# RIC8A, RIC8 guanine nucleotide exchange factor A, Sus scrofa

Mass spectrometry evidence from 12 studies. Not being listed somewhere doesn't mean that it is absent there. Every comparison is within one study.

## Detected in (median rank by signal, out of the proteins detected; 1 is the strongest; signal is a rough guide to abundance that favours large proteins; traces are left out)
- jejunum; no. 780 of 3500 (1 study)
- distal colon; no. 980 of 3200 (1 study)
- stomach pylorus; no. 1600 of 3000 (1 study)
- artery; no. 1400 of 2100 (1 study)
- pancreas; no. 2700 of 6500 (2 studies, 1400 to 4000)
- endometrium; no. 2700 of 5100 (1 study)
- liver; no. 2900 of 5600 (1 study)
- granulosa cells; no. 2700 of 4300 (1 study)
- longissimus dorsi muscle; no. 3000 of 5100 (1 study)
- left ventricle; no. 3200 of 5000 (1 study)
- anterior pituitary cells; no. 3700 of 6400 (1 study)
- right ventricle; no. 3300 of 5000 (1 study)
- lung; no. 3700 of 6100 (1 study)
- left atrium; no. 3500 of 5200 (1 study)
- pancreatic ductal organoids; no. 5100 of 8300 (1 study)